== Y39A1A.21 – ATP synthase subunit C lysine N-methyltransferase, Caenorhabditis elegans ==

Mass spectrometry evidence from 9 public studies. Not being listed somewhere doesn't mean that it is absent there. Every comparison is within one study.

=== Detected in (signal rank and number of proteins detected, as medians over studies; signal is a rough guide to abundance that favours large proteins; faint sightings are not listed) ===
whole body: rank 980 of 5700 (2 studies, 760 to 1200)
young adult: rank 3300 of 5400 (1 study)
whole animal: rank 3300 of 5200 (2 studies, 2700 to 3900)
L4 larva: rank 3600 of 6000 (1 study)

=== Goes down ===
insoluble protein aggregates from Caenorhabditis elegans | day 6 vs day 0, wild type | quantified only in wt D0 (n=3)
whole adult Caenorhabditis elegans worms fed E. coli HT115 | adult day 12 vs adult day 2, both control RNAi | quantified only in control day 2 (n=5)

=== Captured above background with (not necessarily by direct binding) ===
streptavidin pull-downs from young adult Caenorhabditis elegans with transgenes expressed in body wall muscle | UNC-45-miniTurbo proximity labelling vs UNC-45-FLAG negative control | quantified only in UNC-45 miniTurbo (n=5)
streptavidin pull-downs from young adult Caenorhabditis elegans with transgenes expressed in body wall muscle | UNC-45-miniTurbo proximity labelling vs muscle cytosolic TurboID | quantified only in UNC-45 miniTurbo (n=5)